## CG4410 (Uncharacterized protein), Drosophila melanogaster

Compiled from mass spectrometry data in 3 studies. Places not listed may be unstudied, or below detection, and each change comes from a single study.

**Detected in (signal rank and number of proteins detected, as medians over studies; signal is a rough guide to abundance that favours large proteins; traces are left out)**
• testis | no. 1500 of 5700 (1 study)

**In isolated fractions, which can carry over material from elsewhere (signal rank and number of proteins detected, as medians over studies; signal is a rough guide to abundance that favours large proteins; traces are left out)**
• S2 cells, lipid droplets | no. 780 of 4100 (1 study)

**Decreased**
• fat body of third instar Drosophila melanogaster larvae | POLγ exonuclease-deficient mtDNA mutator vs tamas wild-type control | 1.8-fold (n=4)